Pseudomonas putida fabF – 3-oxoacyl-[acyl-carrier-protein] synthase 2

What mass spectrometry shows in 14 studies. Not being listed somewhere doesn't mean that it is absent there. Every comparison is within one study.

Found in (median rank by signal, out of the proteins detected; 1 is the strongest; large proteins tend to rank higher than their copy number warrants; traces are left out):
cultured cells [#760 of 2000 (14 studies, middle half 600 to 870)]

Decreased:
1 g/L isoprenol vs glucose [Pseudomonas putida KT2440 wild-type cells carrying plasmid pTE518]: 1.5x (n=2)
30 mM NaF vs no NaF in PP_3125 deletion [Pseudomonas putida KT2440 cells in early exponential growth]: 2.2x (n=3)
0.2 mM NaF vs no NaF in crcB deletion [Pseudomonas putida KT2440 cells in early exponential growth]: 1.5x (n=3)